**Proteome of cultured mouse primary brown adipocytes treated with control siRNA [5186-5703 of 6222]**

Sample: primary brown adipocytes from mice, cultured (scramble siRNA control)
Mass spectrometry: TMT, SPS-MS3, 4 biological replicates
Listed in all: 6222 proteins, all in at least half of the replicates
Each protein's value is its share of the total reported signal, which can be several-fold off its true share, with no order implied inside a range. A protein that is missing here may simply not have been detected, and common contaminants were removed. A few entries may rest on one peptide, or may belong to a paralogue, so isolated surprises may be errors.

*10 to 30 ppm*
Abcg1 ATP-binding cassette sub-family G member 1
Abr Active breakpoint cluster region-related protein
Acp5 Tartrate-resistant acid phosphatase type 5
Actr5 Actin-related protein 5
Adig Adipogenin
Aebp1 Adipocyte enhancer-binding protein 1
Agpat4 1-acyl-sn-glycerol-3-phosphate acyltransferase delta
Agrn Agrin
Ambra1 Activating molecule in BECN1-regulated autophagy protein 1
Anapc4 Anaphase-promoting complex subunit 4
Anapc7 Anaphase-promoting complex subunit 7
Ank2 Ankyrin-2
Ankh Mineralization regulator ANKH
Ankmy2 Ankyrin repeat and MYND domain-containing protein 2
Ankrd13a Ankyrin repeat domain-containing protein 13A
Ankrd40 Ankyrin repeat domain-containing protein 40
Antkmt Adenine nucleotide translocase lysine N-methyltransferase
Ap4b1 AP-4 complex subunit beta-1
Apba3 Amyloid-beta A4 precursor protein-binding family A member 3
Arap1 Arf-GAP with Rho-GAP domain, ANK repeat and PH domain-containing protein 1
Arfrp1 ADP-ribosylation factor-related protein 1
Arih2 E3 ubiquitin-protein ligase ARIH2
Ark2n Protein ARK2N
Ascc2 Activating signal cointegrator 1 complex subunit 2
Atf1 Cyclic AMP-dependent transcription factor ATF-1
Atg4a Cysteine protease ATG4A
Atn1 Atrophin-1
Atp2b4 Plasma membrane calcium-transporting ATPase 4
Atp5pf ATP synthase peripheral stalk subunit F6, mitochondrial
Atp8a2 Phospholipid-transporting ATPase IB
Atrn Attractin
Bcam Basal cell adhesion molecule
Bcl2l1 Bcl-2-like protein 1
Bcl7b B-cell CLL/lymphoma 7 protein family member B
Bcl9l B-cell CLL/lymphoma 9-like protein
Bet1l BET1-like protein
Bloc1s3 Biogenesis of lysosome-related organelles complex 1 subunit 3
Bloc1s4 Biogenesis of lysosome-related organelles complex 1 subunit 4
Bltp2 Bridge-like lipid transfer protein family member 2
Borcs6 BLOC-1-related complex subunit 6
Brat1 Integrator complex assembly factor BRAT1
C9orf72 Guanine nucleotide exchange factor C9orf72 homolog
Cactin Splicing factor Cactin
Carhsp1 Calcium-regulated heat stable protein 1
Carmil1 F-actin-uncapping protein LRRC16A
Cc2d1a Coiled-coil and C2 domain-containing protein 1A
Ccdc137 Coiled-coil domain-containing protein 137
Ccdc9 Coiled-coil domain-containing protein 9
Ccnl1 Cyclin-L1
Cd2bp2 CD2 antigen cytoplasmic tail-binding protein 2
Cdc27 Cell division cycle protein 27 homolog
Cdh11 Cadherin-11
Cdk17 Cyclin-dependent kinase 17
Cdkal1 Threonylcarbamoyladenosine tRNA methylthiotransferase
Cebpa CCAAT/enhancer-binding protein alpha
Cebpzos Protein CEBPZOS
Cemip2 Cell surface hyaluronidase
Cend1 Cell cycle exit and neuronal differentiation protein 1
Cercam Inactive glycosyltransferase 25 family member 3
Cgrrf1 Cell growth regulator with RING finger domain protein 1
Chic2 Cysteine-rich hydrophobic domain-containing protein 2
Chmp6 Charged multivesicular body protein 6
Chpt1 Cholinephosphotransferase 1
Chuk Inhibitor of nuclear factor kappa-B kinase subunit alpha
Cks2 Cyclin-dependent kinases regulatory subunit 2
Clasrp CLK4-associating serine/arginine rich protein
Clk3 Dual specificity protein kinase CLK3
Cln5 Bis(monoacylglycero)phosphate synthase CLN5
Cln8 Protein CLN8
Clptm1l Lipid scramblase CLPTM1L
Cmc1 COX assembly mitochondrial protein homolog
Cmpk2 UMP-CMP kinase 2, mitochondrial
Cmtr1 Cap-specific mRNA (nucleoside-2'-O-)-methyltransferase 1
Cnnm3 Metal transporter CNNM3
Col4a3 Collagen alpha-3(IV) chain
Col5a3 Collagen type V alpha 3 chain
Commd1 COMM domain-containing protein 1
Commd2 COMM domain-containing protein 2
Commd9 COMM domain-containing protein 9
Cops7b COP9 signalosome complex subunit 7b
Cox20 Cytochrome c oxidase assembly protein COX20, mitochondrial
Cp Ceruloplasmin
Cpb2 Carboxypeptidase B2
Crls1 Cardiolipin synthase (CMP-forming)
Csk Tyrosine-protein kinase CSK
Ctc1 CST complex subunit CTC1
Cyp4b1 Cytochrome P450 4B1
Cyp4f17 Cytochrome P450, family 4, subfamily f, polypeptide 17
Cyria CYFIP-related Rac1 interactor A
Cyth1 Cytohesin-1
D2hgdh D-2-hydroxyglutarate dehydrogenase, mitochondrial
Dab2 Disabled homolog 2
Dad1 Dolichyl-diphosphooligosaccharide--protein glycosyltransferase subunit DAD1
Daglb Diacylglycerol lipase-beta
Dbr1 Lariat debranching enzyme
Dcaf1 DDB1- and CUL4-associated factor 1
Ddhd1 Phospholipase DDHD1
Ddrgk1 DDRGK domain-containing protein 1
Ddx19b DEAD (Asp-Glu-Ala-Asp) box polypeptide 19b
Def8 Differentially expressed in FDCP 8
Dhcr24 Delta(24)-sterol reductase
Dhrsx Polyprenol dehydrogenase
Dhx35 DEAH (Asp-Glu-Ala-His) box polypeptide 35
Dhx58 ATP-dependent RNA helicase DHX58
Dipk2a Divergent protein kinase domain 2A
Dnajc21 DnaJ homolog subfamily C member 21
Dnajc28 DnaJ homolog subfamily C member 28
Dnlz DNL-type zinc finger protein
Dop1b Protein DOP1B
Dph1 2-(3-amino-3-carboxypropyl)histidine synthase subunit 1
Dpm3 Dolichol-phosphate mannosyltransferase subunit 3
Dusp22 Dual specificity protein phosphatase 22
Dync2i1 Cytoplasmic dynein 2 intermediate chain 1
Ebag9 Receptor-binding cancer antigen expressed on SiSo cells
Edrf1 Erythroid differentiation-related factor 1
Eed Polycomb protein EED
Eef1akmt2 EEF1A lysine methyltransferase 2
Efemp2 EGF-containing fibulin-like extracellular matrix protein 2
Eif4enif1 Eukaryotic translation initiation factor 4E transporter
Elmo3 Engulfment and cell motility protein 3
Elovl1 Very long chain fatty acid elongase 1
Epn2 Epsin-2
Etnk1 Ethanolamine kinase 1
Exd2 Exonuclease 3'-5' domain-containing protein 2
Exosc2 Exosome complex component RRP4
Eya3 Protein phosphatase EYA3
F3 Tissue factor
Fadd FAS-associated death domain protein
Fam120b Constitutive coactivator of peroxisome proliferator-activated receptor gamma
Fam76b Protein FAM76B
Fam83h Protein FAM83H
Fbxl4 F-box/LRR-repeat protein 4
Fbxo21 F-box only protein 21
Fbxo38 F-box only protein 38
Fbxo9 F-box only protein 9
Fbxw9 F-box and WD-40 domain protein 9
Fem1aa Protein fem-1 homolog A-A
Fggy FGGY carbohydrate kinase domain-containing protein
Filip1l Filamin A-interacting protein 1-like
Fnbp1 Formin-binding protein 1
Fntb Protein farnesyltransferase subunit beta
Folh1 Glutamate carboxypeptidase 2
Foxo3 Forkhead box protein O3
Fstl1 Follistatin-related protein 1
Fut11 GDP-fucose protein O-fucosyltransferase 4
Gamt Guanidinoacetate N-methyltransferase
Gbp3 Guanylate-binding protein 3
Get1 Guided entry of tail-anchored proteins factor 1
Gm16286 Predicted gene 16286
Gmpr GMP reductase 1
Golga7 Golgin subfamily A member 7
Gpatch1 G patch domain-containing protein 1
Gpatch8 G patch domain-containing protein 8
Gpc6 Glypican-6
Gpx1 Glutathione peroxidase 1
Gtf2h1 General transcription factor IIH subunit 1
Gtf3c2 General transcription factor 3C polypeptide 2
Gtf3c5 General transcription factor 3C polypeptide 5
Gulp1 PTB domain-containing engulfment adapter protein 1
H3-5 Histone H3.3C
Haus7 HAUS augmin-like complex subunit 7
Hdac3 Histone deacetylase 3
Hdgfl3 Hepatoma-derived growth factor-related protein 3
Hebp2 Heme-binding protein 2
Hgh1 Protein HGH1 homolog
Hmbox1 Homeobox-containing protein 1
Hmg20a High mobility group protein 20A
Ifi30 Gamma-interferon-inducible lysosomal thiol reductase
Ifi47 GTP-binding protein
Ifit3 Interferon-induced protein with tetratricopeptide repeats 3
Ifitm3 Interferon-induced transmembrane protein 3
Ifnar1 Interferon alpha/beta receptor 1
Ifrd2 Interferon-related developmental regulator 2
Ift140 Intraflagellar transport protein 140 homolog
Igfbp2 Insulin-like growth factor-binding protein 2
Igtp Immunity-related GTPase family M protein 3
Il1rap Interleukin-1 receptor accessory protein
Il6st Interleukin-6 receptor subunit beta
Ilrun Protein ILRUN
Inka2 PAK4-inhibitor INKA2
Inpp5a Inositol polyphosphate-5-phosphatase A
Ints10 Integrator complex subunit 10
Ipo13 Importin-13
Itch E3 ubiquitin-protein ligase Itchy
Itga11 Integrin alpha-11
Itgb3 Integrin beta-3
Itgb5 Integrin beta-5
Jade3 Protein Jade-3
Jtb Protein JTB
Kbtbd4 Kelch repeat and BTB domain-containing protein 4
Kcmf1 E3 ubiquitin-protein ligase KCMF1
Kif16b Kinesin-like protein KIF16B
Kirrel1 Kin of IRRE-like protein 1
Kxd1 KxDL motif-containing protein 1
Lage3 EKC/KEOPS complex subunit Lage3
Lamtor3 Ragulator complex protein LAMTOR3
Ldlr Low-density lipoprotein receptor
Lhpp Phospholysine phosphohistidine inorganic pyrophosphate phosphatase
Llph Protein LLP homolog
Lpcat1 Lysophosphatidylcholine acyltransferase 1
Lrp6 Low-density lipoprotein receptor-related protein 6
Lrrc58 Leucine-rich repeat-containing protein 58
Lrrc8a Volume-regulated anion channel subunit LRRC8A
Lyn Tyrosine-protein kinase Lyn
Lyplal1 Lysophospholipase-like protein 1
Mad2l1 Mitotic spindle assembly checkpoint protein MAD2A
Manbal Protein MANBAL
Mapre2 Microtubule-associated protein RP/EB family member 2
Marcksl1 MARCKS-related protein
Matn2 Matrilin-2
Mcfd2 Multiple coagulation factor deficiency protein 2 homolog
Mcm7 DNA replication licensing factor MCM7
Mdc1 Mediator of DNA damage checkpoint protein 1
Meak7 MTOR-associated protein MEAK7
Med10 Mediator of RNA polymerase II transcription subunit 10
Med16 Mediator of RNA polymerase II transcription subunit 16
Med27 Mediator of RNA polymerase II transcription subunit 27
Med31 Mediator of RNA polymerase II transcription subunit 31
Med4 Mediator of RNA polymerase II transcription subunit 4
Mettl1 tRNA (guanine-N(7)-)-methyltransferase
Mettl2 tRNA N(3)-cytidine methyltransferase METTL2
Mfsd5 Molybdate-anion transporter
Mfsd8 Major facilitator superfamily domain-containing protein 8
Mgat2 Alpha-1,6-mannosyl-glycoprotein 2-beta-N-acetylglucosaminyltransferase
Mgat5 Alpha-1,6-mannosylglycoprotein 6-beta-N-acetylglucosaminyltransferase A
Mgme1 Mitochondrial genome maintenance exonuclease 1
Mical3 [F-actin]-monooxygenase MICAL3
Mien1 Migration and invasion enhancer 1
Mknk2 MAP kinase-interacting serine/threonine-protein kinase 2
Mlx Max-like protein X
Mob3a MOB kinase activator 3A
Mpv17 Mitochondrial inner membrane protein Mpv17
Mpv17l2 Mpv17-like protein 2
Mrpl16 Large ribosomal subunit protein uL16m
Msmo1 Methylsterol monooxygenase 1
Mt-Cyb Cytochrome b
mt-Nd3 NADH-ubiquinone oxidoreductase chain 3
Mt1 Metallothionein-1
Mthfs 5-formyltetrahydrofolate cyclo-ligase
Mvb12a Multivesicular body subunit 12A
Nacc1 Nucleus accumbens-associated protein 1
Nat2 Arylamine N-acetyltransferase 2
Nat8l N-acetylaspartate synthetase
Nav3 Neuron navigator 3
Ncapg Non-SMC condensin I complex, subunit G
Nck2 Cytoplasmic protein NCK2
Ncoa7 Nuclear receptor coactivator 7
Ndor1 NADPH-dependent diflavin oxidoreductase 1
Nelfe Negative elongation factor E
Nenf Neudesin
Nfatc3 Nuclear factor of activated T-cells, cytoplasmic 3
Nfx1 Transcriptional repressor NF-X1
Nfxl1 Nuclear transcription factor, X-box-binding-like 1
Ngrn Neugrin
Nipa1 Magnesium transporter NIPA1
Nkiras2 NF-kappa-B inhibitor-interacting Ras-like protein 2
Nkrf NF-kappa-B-repressing factor
Nle1 Notchless protein homolog 1
Nlrp4b NACHT, LRR and PYD domains-containing protein 4B
Nmi N-myc-interactor
Nol11 Nucleolar protein 11
Nol6 Nucleolar protein 6
Nol9 Polynucleotide 5'-hydroxyl-kinase NOL9
Nop10 H/ACA ribonucleoprotein complex subunit 3
Notch1 Neurogenic locus notch homolog protein 1
Nr2f1 COUP transcription factor 1
Nrbp2 Nuclear receptor-binding protein 2
Nrm Nurim
Nsa2 Ribosome biogenesis protein NSA2 homolog
Ntmt1 N-terminal Xaa-Pro-Lys N-methyltransferase 1
Nudt17 m7GpppN-mRNA hydrolase NUDT17
Nudt6 Nucleoside diphosphate-linked moiety X motif 6
Nup35 Nucleoporin NUP35
Nupl2 Nucleoporin-like 2
Nus1 Dehydrodolichyl diphosphate synthase complex subunit Nus1
Opa3 Optic atrophy 3 protein homolog
Orc3 Origin recognition complex subunit 3
Ormdl1 ORM1-like protein 1
Ovca2 Esterase OVCA2
Pacsin3 Protein kinase C and casein kinase II substrate protein 3
Pcdhgc3 Protocadherin gamma C3
Pdcd2 Programmed cell death protein 2
Pdcd4 Programmed cell death protein 4
Pdss1 All trans-polyprenyl-diphosphate synthase PDSS1
Pef1 Peflin
Per1 Period circadian protein homolog 1
Per3 Period circadian protein homolog 3
Pfdn4 Prefoldin subunit 4
Pgs1 CDP-diacylglycerol--glycerol-3-phosphate 3-phosphatidyltransferase, mitochondrial
Phax Phosphorylated adapter RNA export protein
Pias4 E3 SUMO-protein ligase PIAS4
Pigk GPI-anchor transamidase
Pigo GPI ethanolamine phosphate transferase 3, catalytic subunit
Pknox1 Homeobox protein PKNOX1
Plekha5 Pleckstrin homology domain-containing, family A member 5
Plpp1 Phospholipid phosphatase 1
Plpp6 Polyisoprenoid diphosphate/phosphate phosphohydrolase PLPP6
Poglut3 Protein O-glucosyltransferase 3
Pold1 DNA polymerase delta catalytic subunit
Pold2 DNA polymerase delta subunit 2
Polk DNA polymerase kappa
Polr1b DNA-directed RNA polymerase I subunit RPA2
Ppp1r11 E3 ubiquitin-protein ligase PPP1R11
Ppp1r12c Protein phosphatase 1 regulatory subunit 12C
Ppp1r13l RelA-associated inhibitor
Ppp1r14b Protein phosphatase 1 regulatory subunit 14B
Ppp1r18 Phostensin
Ppp1r21 Protein phosphatase 1 regulatory subunit 21
Prdm16 Histone-lysine N-methyltransferase PRDM16
Prim1 DNA primase small subunit
Prkci Protein kinase C iota type
Prmt7 Protein arginine N-methyltransferase 7
Pros1 Vitamin K-dependent protein S
Prps2 Ribose-phosphate pyrophosphokinase 2
Prrx2 Paired mesoderm homeobox protein 2
Prune2 Protein prune homolog 2
Psen1 Presenilin-1
Psmg1 Proteasome assembly chaperone 1
Ptges Prostaglandin E synthase
Ptgfrn Prostaglandin F2 receptor negative regulator
Ptprt Receptor-type tyrosine-protein phosphatase T
Pus3 tRNA pseudouridine(38/39) synthase
Pwwp3a PWWP domain-containing DNA repair factor 3A
Q0VG49 Uncharacterized protein C15orf61 homolog
Q8C3W1 Uncharacterized protein C1orf198 homolog
Q9D2X8 Uncharacterized protein C8orf76 homolog
Q9D7E4 UPF0449 protein C19orf25 homolog
Qpctl Glutaminyl-peptide cyclotransferase-like protein
Ranbp10 Ran-binding protein 10
Rbks Ribokinase
Rbm33 RNA-binding protein 33
Rbm45 RNA-binding protein 45
Rbm7 RNA-binding protein 7
Rbp1 Retinol-binding protein 1
Rbx1 E3 ubiquitin-protein ligase RBX1
Rela Transcription factor p65
Rgl3 Ral guanine nucleotide dissociation stimulator-like 3
Rhbdd1 Rhomboid-related protein 4
Rhbdd2 Rhomboid domain-containing protein 2
Rhoa Transforming protein RhoA
Rhob Rho-related GTP-binding protein RhoB
Rhoq Rho-related GTP-binding protein RhoQ
Ric8b Chaperone Ric-8B
Riok2 Serine/threonine-protein kinase RIO2
Rmnd5a E3 ubiquitin-protein ligase RMND5A
Rnf114 E3 ubiquitin-protein ligase RNF114
Rnf126 E3 ubiquitin-protein ligase RNF126
Rnf170 E3 ubiquitin-protein ligase RNF170
Rnf5 E3 ubiquitin-protein ligase RNF5
Rpf2 Ribosome production factor 2 homolog
Rpl37 Large ribosomal subunit protein eL37
Rpl7l1 Large ribosomal subunit protein uL30-like 1
Rpp38 Ribonuclease P protein subunit p38
Rusc2 AP-4 complex accessory subunit RUSC2
S100a1 Protein S100-A1
S100a4 Protein S100-A4
Saysd1 SAYSvFN domain-containing protein 1
Sbf2 Myotubularin-related protein 13
Sec14l1 SEC14-like protein 1
Selenoo Protein adenylyltransferase SelO, mitochondrial
Sema6d Semaphorin-6D
Serinc1 Serine incorporator 1
Serinc5 Serine incorporator 5
Serpinb1b Leukocyte elastase inhibitor B
Serpinb2 Plasminogen activator inhibitor 2, macrophage
Serpinb9b R86
Sfrp1 Secreted frizzled-related protein 1
Sgms1 Phosphatidylcholine:ceramide cholinephosphotransferase 1
Sh3bgrl2 SH3 domain-binding glutamic acid-rich-like protein 2
Sh3pxd2b SH3 and PX domain-containing protein 2B
Shtn1 Shootin-1
Sipa1 Signal-induced proliferation-associated protein 1
Slc25a23 Mitochondrial adenyl nucleotide antiporter SLC25A23
Slc25a45 Solute carrier family 25 member 45
Slc30a5 Proton-coupled zinc antiporter SLC30A5
Slc35a4 Probable UDP-sugar transporter protein SLC35A4
Slc38a2 Sodium-coupled neutral amino acid symporter 2
Slc39a13 Zinc transporter ZIP13
Slc41a3 Solute carrier family 41 member 3
Slc7a1 High affinity cationic amino acid transporter 1
Slc9b2 Sodium/hydrogen exchanger 9B2
Slu7 Pre-mRNA-splicing factor SLU7
Smc4 Structural maintenance of chromosomes protein 4
Smg9 Nonsense-mediated mRNA decay factor SMG9
Smim8 Small integral membrane protein 8
Smyd3 Histone-lysine N-methyltransferase SMYD3
Snrpd3 Small nuclear ribonucleoprotein Sm D3
Snrpe Small nuclear ribonucleoprotein E
Snx33 Sorting nexin-33
Sp2 Transcription factor Sp2
Spata2 Spermatogenesis-associated protein 2
Spcs3 Signal peptidase complex subunit 3
Spout1 28S rRNA (uridine-N(3))-methyltransferase
Srbd1 S1 RNA-binding domain-containing protein 1
Srebf1 Sterol regulatory element-binding protein 1
Srr Serine racemase
St3gal4 CMP-N-acetylneuraminate-beta-galactosamide-alpha-2,3-sialyltransferase 4
St3gal6 Type 2 lactosamine alpha-2,3-sialyltransferase
Stard13 StAR-related lipid transfer protein 13
Stk11 Serine/threonine-protein kinase STK11
Stxbp5 Syntaxin-binding protein 5
Sugp1 SURP and G-patch domain-containing protein 1
Sumo3 Small ubiquitin-related modifier 3
Taf4 TATA-box-binding protein-associated factor 4
Taf6l TAF6-like RNA polymerase II p300/CBP-associated factor-associated factor 65 kDa subunit 6L
Tbc1d2 TBC1 domain family member 2A
Tbc1d31 TBC1 domain family member 31
Tcn2 Transcobalamin-2
Tead1 Transcriptional enhancer factor TEF-1
Tgfb1i1 Transforming growth factor beta-1-induced transcript 1 protein
Tinagl1 Tubulointerstitial nephritis antigen-like
Tjap1 Tight junction-associated protein 1
Tle4 Transducin-like enhancer protein 4
Tlk1 Serine/threonine-protein kinase tousled-like 1
Tm2d3 TM2 domain-containing protein 3
Tmcc1 Transmembrane and coiled-coil domains protein 1
Tmem160 Transmembrane protein 160
Tmem205 Transmembrane protein 205
Tmem242 Transmembrane protein 242
Tmem256 Transmembrane protein 256
Tmem259 Membralin
Tmem41b Transmembrane protein 41B
Tmem63b Mechanosensitive cation channel TMEM63B
Tmx4 Thioredoxin-related transmembrane protein 4
Tnfrsf10b Tumor necrosis factor receptor superfamily member 10B
Tom1l1 TOM1-like protein 1
Tp53rkb EKC/KEOPS complex subunit Tp53rkb
Trappc2l Trafficking protein particle complex subunit 2-like protein
Trio Triple functional domain protein
Triobp TRIO and F-actin-binding protein
Trip6 Thyroid receptor-interacting protein 6
Trit1 tRNA dimethylallyltransferase
Trmt61a tRNA (adenine(58)-N(1))-methyltransferase catalytic subunit TRMT61A
Trpm7 Transient receptor potential cation channel subfamily M member 7
Trpt1 tRNA 2'-phosphotransferase 1
Tsc2 Tuberin
Tsc22d2 TSC22 domain family protein 2
Tspan3 Tetraspanin-3
Ttc17 Tetratricopeptide repeat protein 17
Ttc9c Tetratricopeptide repeat protein 9C
Tubal3 Tubulin alpha chain-like 3
Tubgcp5 Gamma-tubulin complex component 5
Tut1 Speckle targeted PIP5K1A-regulated poly(A) polymerase
Tut7 Terminal uridylyltransferase 7
Twf2 Twinfilin-2
Uaca Uveal autoantigen with coiled-coil domains and ankyrin repeats
Ube2a Ubiquitin-conjugating enzyme E2 A
Ube2d3 Ubiquitin-conjugating enzyme E2 D3
Ube2j1 Ubiquitin-conjugating enzyme E2 J1
Ube2j2 Ubiquitin-conjugating enzyme E2 J2
Ube2r2 Ubiquitin-conjugating enzyme E2 R2
Ubr7 Putative E3 ubiquitin-protein ligase UBR7
Uevld Ubiquitin-conjugating enzyme E2 variant 3
Uqcc3 Ubiquinol-cytochrome-c reductase complex assembly factor 3
Usp22 Ubiquitin carboxyl-terminal hydrolase 22
Usp30 Ubiquitin carboxyl-terminal hydrolase 30
Vkorc1l1 Vitamin K epoxide reductase complex subunit 1-like protein 1
Vmp1 Vacuole membrane protein 1
Vnn1 Pantetheinase
Vps54 Vacuolar protein sorting-associated protein 54
Wdfy2 WD repeat and FYVE domain-containing protein 2
Wdr41 WD repeat-containing protein 41
Wdr55 WD repeat-containing protein 55
Wdr75 WD repeat-containing protein 75
Wdr91 WD repeat-containing protein 91
Wdtc1 WD and tetratricopeptide repeats protein 1
Whamm WASP homolog-associated protein with actin, membranes and microtubules
Wipi1 WD repeat domain phosphoinositide-interacting protein 1
Wiz Protein Wiz
Wnt5a Protein Wnt-5a
Xiap E3 ubiquitin-protein ligase XIAP
Yeats4 YEATS domain-containing protein 4
Yif1a Protein YIF1A
Zc3h4 Zinc finger CCCH domain-containing protein 4
Zfand1 AN1-type zinc finger protein 1
Zmym4 Zinc finger MYM-type protein 4
Zmynd11 Zinc finger MYND domain-containing protein 11
Znf148 Zinc finger protein 148
Znf219 Zinc finger protein 219
Znf281 Zinc finger protein 281
Znf385a Zinc finger protein 385A
Zwint Outer kinetochore KNL1 complex subunit ZWINT
Zyg11b Protein zyg-11 homolog B

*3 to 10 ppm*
Abca3 Phospholipid-transporting ATPase ABCA3
Alg12 Dol-P-Man:Man(7)GlcNAc(2)-PP-Dol alpha-1,6-mannosyltransferase
Casp7 Caspase-7
Ccndbp1 Cyclin-D1-binding protein 1
Crtc3 CREB-regulated transcription coactivator 3
Cul7 Cullin-7
Dnph1 5-hydroxymethyl-dUMP N-hydrolase
Dpp7 Dipeptidyl peptidase 2
Dtnbp1 Dysbindin
Eef2k Eukaryotic elongation factor 2 kinase
Entpd2 Ectonucleoside triphosphate diphosphohydrolase 2
Gpn1 GPN-loop GTPase 1
Hps3 BLOC-2 complex member HPS3
Hycc1 Hyccin
Kdm5b Lysine-specific demethylase 5B
Mapkapk3 MAP kinase-activated protein kinase 3
Mitd1 MIT domain-containing protein 1
Mzt2 Mitotic-spindle organizing protein 2
Nedd8 Ubiquitin-like protein NEDD8
Neo1 Neogenin
Nherf1 Na(+)/H(+) exchange regulatory cofactor NHE-RF1
Pcx Pyruvate carboxylase
Pigl N-acetylglucosaminyl-phosphatidylinositol de-N-acetylase
Pla2g12a Group XIIA secretory phospholipase A2
Ptrhd1 Putative peptidyl-tRNA hydrolase PTRHD1
Rcl1 RNA 3'-terminal phosphate cyclase-like protein
Rcor1 REST corepressor 1
Rnf7 RING-box protein 2
Rpa3 Replication protein A 14 kDa subunit
Sh3tc1 SH3 domain and tetratricopeptide repeats 1
Tbc1d10a TBC1 domain family member 10A
Tecpr1 Tectonin beta-propeller repeat-containing protein 1
Tmem134 Transmembrane protein 134
Ucp3 Putative mitochondrial transporter UCP3
Wipf2 WAS/WASL-interacting protein family member 2